**Macaca mulatta Serine/threonine-protein kinase OSR1 (OXSR1)**

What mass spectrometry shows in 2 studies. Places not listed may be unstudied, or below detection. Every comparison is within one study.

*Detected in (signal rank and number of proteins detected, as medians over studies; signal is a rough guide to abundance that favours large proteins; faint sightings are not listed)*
- thymus; no. 900 of 6800 (1 study)
- aortic arch; no. 800 of 4800 (1 study)
- skin of back; no. 900 of 5300 (1 study)
- femoral artery; no. 780 of 3500 (1 study)
- ovary; no. 960 of 4400 (1 study)
- kidney; no. 1100 of 5900 (1 study)
- adrenal gland; no. 1300 of 7100 (1 study)
- carotid artery; no. 1000 of 4500 (1 study)
- stomach; no. 1300 of 6600 (1 study)
- pituitary gland; no. 1500 of 7200 (1 study)
- cecum; no. 1400 of 6500 (1 study)
- thyroid gland; no. 1300 of 5000 (1 study)
- pancreas; no. 1300 of 5300 (1 study)
- spleen; no. 1500 of 6400 (1 study)
- skeletal muscle; no. 850 of 2000 (1 study)
- hypothalamus; no. 1700 of 6100 (1 study)
- hippocampus; no. 1700 of 5800 (1 study)
- uterus; no. 1600 of 4800 (1 study)
- seminal plasma; no. 930 of 1600 (1 study)
- femoral vein; no. 1300 of 3300 (1 study)
- superior temporal gyrus; no. 1800 of 6000 (1 study)
- lung; no. 1900 of 6200 (1 study)
- frontal pole; no. 2000 of 6000 (1 study)
- fallopian tube; no. 2100 of 6400 (1 study)
- supramarginal gyrus; no. 2100 of 6200 (1 study)
- duodenum; no. 2300 of 5900 (1 study)
- facial skin; no. 2200 of 3400 (1 study)
- liver; no. 2600 of 4900 (1 study)
- heart; no. 2200 of 3300 (1 study)
- ileocecum; no. 3000 of 5300 (1 study)